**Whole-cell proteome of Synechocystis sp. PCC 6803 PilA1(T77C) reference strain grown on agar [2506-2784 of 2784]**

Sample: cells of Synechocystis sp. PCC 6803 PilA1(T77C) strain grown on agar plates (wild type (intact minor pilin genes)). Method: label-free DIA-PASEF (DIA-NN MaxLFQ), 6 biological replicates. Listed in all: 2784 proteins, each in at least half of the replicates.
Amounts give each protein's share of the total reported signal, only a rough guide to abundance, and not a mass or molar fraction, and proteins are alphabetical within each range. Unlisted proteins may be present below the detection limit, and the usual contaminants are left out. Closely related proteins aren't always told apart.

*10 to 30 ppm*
Alanine racemase (alr); chr1_131445; Type III pantothenate kinase (coaX); Prepilin leader peptidase/N-methyltransferase (hofD); Putative serine protease HtrA (htrA); Probable signal peptidase I-1 (lepB1); Apolipoprotein N-acyltransferase (lnt); Sll0361 protein (sll0361); Sll0405 protein (sll0405); Sll0462 protein (sll0462); Sll0479 protein (sll0479); Sll0687 protein (sll0687); Sll0736 protein (sll0736); sll0856; Sll1102 protein (sll1102); Sll1352 protein (sll1352); Sll1401 protein (sll1401); Sll1511 protein (sll1511); ABC transporter (sll1725); sll1797; Sll1858 protein (sll1858); sll1869; ArsR family transcriptional regulatory protein (sll5035); Sll7077 protein (sll7077); Slr0019 protein (slr0019); Slr0363 protein (slr0363); Slr0881 protein (slr0881).
Uncharacterized protein slr1152 (slr1152); Slr1232 protein (slr1232); Slr1421 protein (slr1421); ABC transporter (slr1488); bis(5'-nucleosyl)-tetraphosphatase (symmetrical) (slr1885); Slr2030 protein (slr2030); slr2043; Slr2103 protein (slr2103); Slr5024 protein (slr5024); Slr7059 protein (slr7059); ssl2064; Ssr2551 protein (ssr2551); tRNA threonylcarbamoyladenosine biosynthesis protein TsaE (tsaE).

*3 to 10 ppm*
Anaerobic magnesium-protoporphyrin IX monomethyl ester cyclase (bchE); Cobalt-precorrin-8 methylmutase (cbiC); Cobalt-precorrin-6A reductase (cbiJ); chr1_122264; chr1_214319; ATP-dependent Clp protease adapter protein ClpS (clpS); Bicarbonate transport ATP-binding protein CmpD (cmpD); Uroporphyrinogen-III C-methyltransferase (cobA); Putative diflavin flavoprotein A 2 (dfa2); Putative diflavin flavoprotein A 4 (dfa4); Diacylglycerol kinase (dgkA); tRNA-dihydrouridine(20/20a) synthase (dus2); Guanidine hydrolase-activating protein B (ghaB); Sensor histidine kinase Hik2 (hik2); High light-inducible protein HliD (hliD).
Heat-inducible transcription repressor HrcA (hrcA); Hydrogenase maturation factor HypA (hypA); Carbamoyltransferase HypF (hypF); 2-carboxy-1,4-naphthoquinone phytyltransferase (menA); GTP 3',8-cyclase (moaA); Glutamate racemase (murI); Probable lipid II flippase MurJ (murJ); Aspartate 1-decarboxylase (panD); Replication restart protein PriA (priA); Epoxyqueuosine reductase (queG); DNA replication and repair protein RecF (recF); Ribonuclease P protein component (rnpA); Sensor histidine kinase RppB (rppB); Probable ribosomal RNA small subunit methyltransferase B (rsmB); Putative transport protein sll0060 (sll0060).
sll0084; UPF0102 protein sll0189 (sll0189); Sll0225 protein (sll0225); Sll0252 protein (sll0252); Sll0264 protein (sll0264); Sll0397 protein (sll0397); Sll0403 protein (sll0403); Sll0423 protein (sll0423); Sll0448 protein (sll0448); Sll0496 protein (sll0496); Putative ammonium transporter sll0537 (sll0537); Methionine aminopeptidase C (sll0555); Sll0590 protein (sll0590); Sll0658 protein (sll0658); Sll0685 protein (sll0685).
Sll0688 protein (sll0688); Sll0710 protein (sll0710); sll0738; Sll0775 protein (sll0775); Sll0777 protein (sll0777); sll0784; Uncharacterized protein sll0787 (sll0787); Sll0788 protein (sll0788); histidine kinase (sll0790); Transposase (sll0808); Sll0832 protein (sll0832); Sll0847 protein (sll0847); Sll0872 protein (sll0872); Sll0983 protein (sll0983); Sll0984 protein (sll0984).
Sll1040 protein (sll1040); Sll1061 protein (sll1061); Sll1063 protein (sll1063); Sll1086 protein (sll1086); Sll1095 protein (sll1095); Sll1132 protein (sll1132); sll1154; Sll1200 protein (sll1200); sll1206; Sll1240 protein (sll1240); Sll1340 protein (sll1340); Sll1359 protein (sll1359); Sll1386 protein (sll1386); sll1408; Sll1442 protein (sll1442).
Mannose-1-phosphate guanyltransferase (sll1496); Sll1515 protein (sll1515); sll1540; Sll1562 protein (sll1562); Sll1586 protein (sll1586); sll1655; Sll1686 protein (sll1686); Sll1717 protein (sll1717); Sll1921 protein (sll1921); sll1929; sll2012; Sulfotransferase (sll5046); Sll5076 protein (sll5076); sll5094; Sll5097 protein (sll5097).
Cytidine deaminase (sll5107); Sll6054 protein (sll6054); sll7003; Sll7029 protein (sll7029); Sll7031 protein (sll7031); TIGR03984 family CRISPR-associated protein (sll7064); CRISPR type III-associated protein domain-containing protein (sll7065); Cas10/Cmr2 second palm domain-containing protein (sll7067); Type I restriction-modification system S subunit (sll8006); 2-nitropropane dioxygenase (sll8034); Uncharacterized protein slr0090 (slr0090); Low affinity sulfate transporter (slr0096); Slr0121 protein (slr0121); Slr0179 protein (slr0179); Slr0195 protein (slr0195).
Slr0240 protein (slr0240); Slr0249 protein (slr0249); Uncharacterized protein slr0272 (slr0272); Slr0292 protein (slr0292); Slr0318 protein (slr0318); slr0344; Slr0408 protein (slr0408); Slr0421 protein (slr0421); Slr0505 protein (slr0505); Slr0517 protein (slr0517); slr0534; Slr0573 protein (slr0573); Uncharacterized RNA pseudouridine synthase slr0612 (slr0612); Slr0699 protein (slr0699); slr0724.
Slr0727 protein (slr0727); Methionine aminopeptidase B (slr0786); Bifunctional NMN adenylyltransferase/Nudix hydrolase (slr0787); Slr0801 protein (slr0801); Ceramide glucosyltransferase (slr0813); Glucosyltransferase (slr0820); Slr0919 protein (slr0919); Uncharacterized isomerase slr1019 (slr1019); Slr1163 protein (slr1163); Slr1182 protein (slr1182); Slr1187 protein (slr1187); slr1211; PatA subfamily (slr1214); Slr1229 protein (slr1229); Slr1241 protein (slr1241).
Transcriptional regulator (slr1245); Slr1293 protein (slr1293); Slr1303 protein (slr1303); Slr1307 protein (slr1307); slr1332; Slr1493 protein (slr1493); ABC transporter (slr1494); Slr1567 protein (slr1567); Uncharacterized RNA pseudouridine synthase slr1592 (slr1592); Slr1611 protein (slr1611); Slr1687 protein (slr1687); Slr1747 protein (slr1747); Circadian input-output histidine kinase CikA (slr1759); slr1798; Slr1827 protein (slr1827).
Uncharacterized protein slr1840 (slr1840); Slr1863 protein (slr1863); Slr1864 protein (slr1864); Transcriptional regulator (slr1871); Slr1876 protein (slr1876); Slr1906 protein (slr1906); slr1910; Slr2016 protein (slr2016); Slr2038 protein (slr2038); Slr2077 protein (slr2077); Slr2078 protein (slr2078); Slr2118 protein (slr2118); Kynurenine formamidase (slr2121); Slr5005 protein (slr5005); Slr5012 protein (slr5012).
Slr5017 protein (slr5017); Slr5018 protein (slr5018); Slr5078 protein (slr5078); Slr6051 protein (slr6051); Slr6057 protein (slr6057); Slr6058 protein (slr6058); CRISPR-associated helicase Cas3 (slr7010); Slr7025 protein (slr7025); Uncharacterized protein (slr7026); Slr7037 protein (slr7037); Slr7068 protein (slr7068); slr7092; Slr7096 protein (slr7096); Slr7097 protein (slr7097); MarR family transcriptional regulatory protein (slr8026).
Slr8036 protein (slr8036); Ssl0353 protein (ssl0353); Ssl0483 protein (ssl0483); UPF0175 protein ssl1255 (ssl1255); Ssl1792 protein (ssl1792); ssl2100; Ssl2420 protein (ssl2420); ssl2648; Ssl2920 protein (ssl2920); ssl3719; Uncharacterized protein (ssl5039); Ssl6092 protein (ssl6092); Ssl7039 protein (ssl7039); Ssl8008 protein (ssl8008); ssr0102.
ssr0757; ssr1238; Ssr2317 protein (ssr2317); Uncharacterized protein ssr3402 (ssr3402); UPF0235 protein ssr5011 (ssr5011); Ssr5020 protein (ssr5020); Ssr8013 protein (ssr8013); tRNA(Ile)-lysidine synthase (tilS).

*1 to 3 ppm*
Carbamate kinase (arcC); NADPH-dependent quinone reductase ArsH (arsH); chr1_311538; Bicarbonate-binding protein CmpA (cmpA); Probable tRNA-dihydrouridine synthase 1 (dus1); pca2_4_141; Ribonuclease HII (rnhB); Uncharacterized protein sll0249 (sll0249); Sll0539 protein (sll0539); Sll0611 protein (sll0611).
ABC transporter (sll0778); Sll0864 protein (sll0864); Sll0939 protein (sll0939); Sll1131 protein (sll1131); Sll1169 protein (sll1169); Sll1488 protein (sll1488); Sll1503 protein (sll1503); sll1522; Sll1738 protein (sll1738); sll1890.
DUF4177 domain-containing protein (sll5002); Sulfide-quinone reductase (sll5036); GntR family transcriptional regulatory protein (sll5086); Slr0023 protein (slr0023); Slr0359 protein (slr0359); Slr1520 protein (slr1520); Lysostaphin (slr1708); Slr1917 protein (slr1917); ABC transporter (slr2044); HTH cro/C1-type domain-containing protein (slr5016).
Peptidyl-tRNA hydrolase ArfB (slr5115); Slr6107 protein (slr6107); tRNA uridine(34) hydroxylase (trhO).

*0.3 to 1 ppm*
Sll0503 protein (sll0503); Sll1722 protein (sll1722); Putative esterase slr0264 (slr0264).